**SAUSA300_0858 (S1 motif domain-containing protein) in Staphylococcus aureus**

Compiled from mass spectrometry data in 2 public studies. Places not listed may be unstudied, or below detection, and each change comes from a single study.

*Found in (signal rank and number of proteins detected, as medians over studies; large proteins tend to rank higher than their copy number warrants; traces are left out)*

- cultured cells  rank 940 of 1900 (2 studies, 930 to 950)

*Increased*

- 6 h vs 3 h of growth [secreted proteins from Staphylococcus aureus USA300 LAC cultures grown in TSB]: 1.6x (n=4)
- 16 h vs 3 h of growth [secreted proteins from Staphylococcus aureus USA300 LAC cultures grown in TSB]: 2.6x (n=4)